**2-(3-amino-3-carboxypropyl)histidine synthase subunit 2 (At3g59630) in Arabidopsis thaliana [AT3G59630]**

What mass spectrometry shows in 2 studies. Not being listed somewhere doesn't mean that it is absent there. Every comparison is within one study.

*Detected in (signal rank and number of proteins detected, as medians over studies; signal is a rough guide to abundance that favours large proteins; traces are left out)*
seedling [no. 2900 of 4300 (1 study)]

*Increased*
nitrogen starvation vs control with nitrogen — Arabidopsis thaliana Col-0 plants — 3.1x (n=4)
nitrogen starvation vs control with nitrogen, in atg5 knockout — Arabidopsis thaliana plants — 1.7x (n=4)
nitrogen starvation vs control with nitrogen, in atg7 knockout — Arabidopsis thaliana plants — 2.6x (n=4)
nitrogen starvation vs control with nitrogen, in atg8 nine-gene mutant — Arabidopsis thaliana plants — 2.2x (n=4)

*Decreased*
carbon starvation vs control with carbon — Arabidopsis thaliana Col-0 plants — 3.3x (n=4)
carbon starvation vs control with carbon, in atg8 nine-gene mutant — Arabidopsis thaliana plants — 7.1x (n=4)